## A0A3Q2UBQ4, TPR_REGION domain-containing protein in Gallus gallus

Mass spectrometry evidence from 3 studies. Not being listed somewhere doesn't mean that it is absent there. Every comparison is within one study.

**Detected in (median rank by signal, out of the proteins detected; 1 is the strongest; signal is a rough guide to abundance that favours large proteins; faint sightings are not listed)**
- bursa of Fabricius (Gallus gallus with Reticuloendotheliosis virus)	#1400 of 5600 (1 study)
- midbrain	#2500 of 5800 (1 study)
- chondrogenic micromass culture	#2700 of 5900 (1 study)

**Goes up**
- day 15 vs day 1 of chondrogenic culture [chondrogenic micromass cultures from chicken embryonic limb bud chondroprogenitor cells]: 1.5x (n=3)